# UL52 Packaging protein UL32 homolog in Human cytomegalovirus

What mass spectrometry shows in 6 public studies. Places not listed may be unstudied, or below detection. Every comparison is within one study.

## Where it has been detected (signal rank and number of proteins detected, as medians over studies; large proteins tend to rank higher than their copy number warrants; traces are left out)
HFFF-TERT fibroblasts (Homo sapiens with Human betaherpesvirus 5) | rank 330 of 7800 (1 study)
HFFF2 cells (Homo sapiens with Human betaherpesvirus 5) | rank 350 of 6800 (1 study)
fibroblasts (Homo sapiens with human cytomegalovirus) | rank 680 of 6600 (1 study)

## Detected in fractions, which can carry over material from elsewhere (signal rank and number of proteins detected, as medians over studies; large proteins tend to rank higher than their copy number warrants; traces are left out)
HF-TERT fibroblasts, cell surface (Homo sapiens with human cytomegalovirus) | rank 360 of 1700 (1 study)
virions (Human betaherpesvirus 5 with Homo sapiens) | rank 480 of 2300 (2 studies, 250 to 720)